# Short-chain fatty acids in feces of wild-type mice fed a solid diet

Short-chain fatty acids are made mainly by gut bacteria when they ferment dietary fibre and other material that escapes digestion, so their fecal levels reflect both diet and microbial activity. These are wild-type control mice on standard solid chow, from a study of how Orai1-dependent pancreatic acinar secretion influences the gut microbiome. Orai1 is a store-operated calcium channel. Fecal acids were measured by gas chromatography–mass spectrometry.

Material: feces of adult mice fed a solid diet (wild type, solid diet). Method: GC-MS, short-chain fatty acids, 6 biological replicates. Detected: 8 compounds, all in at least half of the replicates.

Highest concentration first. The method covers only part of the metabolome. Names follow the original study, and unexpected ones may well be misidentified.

  Acetic acid
  Propionic acid
  Butyric acid
  Octanoic acid
  Isovaleric acid
  Hexanoic acid
  Valeric acid
  Heptanoic acid

Acetic acid is the most abundant of the eight acids measured, with propionic and then butyric acid next, the typical ranking of products from bacterial fermentation of carbohydrate in the colon. The medium-chain acids hexanoic, heptanoic and octanoic acid are minor components.